## Arabidopsis thaliana ABCG37 – ABC transporter G family member 37

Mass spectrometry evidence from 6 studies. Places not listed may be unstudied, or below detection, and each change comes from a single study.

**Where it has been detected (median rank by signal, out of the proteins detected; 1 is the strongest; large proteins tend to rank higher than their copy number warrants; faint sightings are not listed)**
- root: no. 980 of 7100 (4 studies, 840 to 1700)
- shoot: no. 2600 of 5300 (2 studies, 2100 to 3200)

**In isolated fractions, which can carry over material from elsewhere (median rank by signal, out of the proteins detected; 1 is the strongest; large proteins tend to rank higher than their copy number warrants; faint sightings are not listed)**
- root, plasma membrane: no. 110 of 4800 (1 study)

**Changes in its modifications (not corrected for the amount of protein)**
- K1151 ubiquitination (K-ε-GG) (Q9LFH0): 10-day-old Arabidopsis thaliana seedlings; dexamethasone (10 µM, 6 h, VND7 induction) vs mock, in VND7-VP16-GR line: quantified only in VND7 mock (n=4)